XAB2 – XPA binding protein 2 in Chlorocebus sabaeus

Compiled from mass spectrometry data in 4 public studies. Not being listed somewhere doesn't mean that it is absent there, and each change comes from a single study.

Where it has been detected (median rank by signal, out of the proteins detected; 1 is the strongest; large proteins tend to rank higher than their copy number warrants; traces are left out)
COS-7 cells	#1500 of 7900 (1 study)
Vero E6 cells	#1300 of 5100 (2 studies, 1200 to 1300)
Vero E6 cells (Chlorocebus sabaeus with Severe acute respiratory syndrome coronavirus 2)	#1400 of 4400 (3 studies, 1100 to 2500)